KUA1, Transcription factor KUA1, Arabidopsis thaliana [Q9LVS0]

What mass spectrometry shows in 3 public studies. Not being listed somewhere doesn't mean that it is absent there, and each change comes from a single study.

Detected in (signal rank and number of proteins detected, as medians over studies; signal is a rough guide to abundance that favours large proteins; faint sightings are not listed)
- seedling  rank 3900 of 6800 (1 study)

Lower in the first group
- 72 h white light vs 0 h (etiolated) [whole seedlings of Arabidopsis thaliana Col-0 grown 3 days in the dark]: 3.5× (n=3)
- nitrogen starvation vs control with nitrogen [Arabidopsis thaliana Col-0 plants]: 3× (n=4)
- nitrogen starvation vs control with nitrogen, in atg5 knockout [Arabidopsis thaliana plants]: 2.3× (n=4)
- nitrogen starvation vs control with nitrogen, in atg7 knockout [Arabidopsis thaliana plants]: 2.7× (n=4)